Caecal metabolites in colonized germ-free mice immediately after 15-minute restraint stress versus unstressed mice (negative mode)

Germ-free C57BL/6J male mice were moved out of isolators at weaning and colonized by housing on used bedding from conventional mice. As adults they were restrained for 15 minutes and culled immediately, and their caecal contents were compared with those of unstressed colonized mice. Sulfated compounds in the gut largely come from host conjugation, while monoacylglycerols come from digestion of dietary fat.

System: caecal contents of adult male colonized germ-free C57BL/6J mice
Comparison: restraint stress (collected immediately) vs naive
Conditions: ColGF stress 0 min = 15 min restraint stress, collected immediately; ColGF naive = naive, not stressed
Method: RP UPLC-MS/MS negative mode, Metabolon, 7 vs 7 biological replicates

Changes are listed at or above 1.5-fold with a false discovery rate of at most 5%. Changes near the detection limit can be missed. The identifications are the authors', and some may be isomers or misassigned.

Of 292 compounds tested, 10 were higher and 15 lower in “ColGF stress 0 min” than in “ColGF naive”.

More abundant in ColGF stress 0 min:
Dihydrocaffeic acid sulfate | 27-fold, 2/2 agree
Genistein sulfate (tentative) | 7.5-fold, 2/2 agree
Chenodeoxycholic acid sulfate | 5.8-fold, 7/7 agree
Hydroquinone sulfate | 4.4-fold, 2/2 agree
Cholic acid sulfate | 4.2-fold, 7/7 agree
N6-Succinyladenosine | 2.8-fold, 4/4 agree
2-Hydroxy-3-methylvaleric acid | 2-fold, 7/7 agree
2-Methylcitric acid or Homocitric acid | 1.9-fold, 7/7 agree
10-Hydroxystearic acid | 1.9-fold, 7/7 agree
Docosanedioic acid | 1.7-fold, 7/7 agree

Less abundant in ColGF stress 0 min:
MG 18:2 | 20-fold, 7/7 agree
3-Phenylpropanoic acid | 15-fold, 7/7 agree
MG 18:1 | 8.4-fold, 7/7 agree
Taurodeoxycholic acid | 8.2-fold, 5/5 agree
Dodecanedioic acid | 3.8-fold, 7/7 agree
MGMG 18:2 (tentative) | 3.3-fold, 7/7 agree
6-beta-Hydroxylithocholic acid | 3-fold, 7/7 agree
MG 16:0 | 2.9-fold, 7/7 agree
Linoleoyl ethanolamide | 2.5-fold, 7/7 agree
LPI 16:0 | 2.5-fold, 7/7 agree
Enterolactone | 2-fold, 7/7 agree
Kynurenic acid | 1.9-fold, 7/7 agree
Pyrraline | 1.9-fold, 7/7 agree
Indolepropionic acid | 1.8-fold, 5/5 agree
Indoleacrylic acid | 1.8-fold, 5/5 agree

Several sulfate conjugates are higher after stress, including dihydrocaffeic acid sulfate, genistein sulfate, hydroquinone sulfate and the bile acid sulfates of cholic and chenodeoxycholic acid. Monoacylglycerols MG 18:2, 18:1 and 16:0 fall, as do 3-phenylpropanoic acid and taurodeoxycholic acid.